Trypanosoma cruzi C4B63_16g134 (Succinate dehydrogenase iron-sulfur subunit) [A0A2V2VNM4]

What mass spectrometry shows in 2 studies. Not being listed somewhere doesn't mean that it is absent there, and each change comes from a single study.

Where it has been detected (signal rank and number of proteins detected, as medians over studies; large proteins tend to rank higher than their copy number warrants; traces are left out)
  cultured cells: rank 570 of 3200 (1 study)
  cultured cells (Trypanosoma cruzi with Rattus norvegicus): rank 610 of 3100 (1 study)
  trypomastigotes: rank 520 of 2300 (1 study)

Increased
  metacyclic trypomastigotes vs epimastigotes [Trypanosoma cruzi Sylvio X10 metacyclic trypomastigotes purified from culture vs Trypanosoma cruzi Sylvio X10 epimastigotes from axenic culture]: 1.3x (n=4)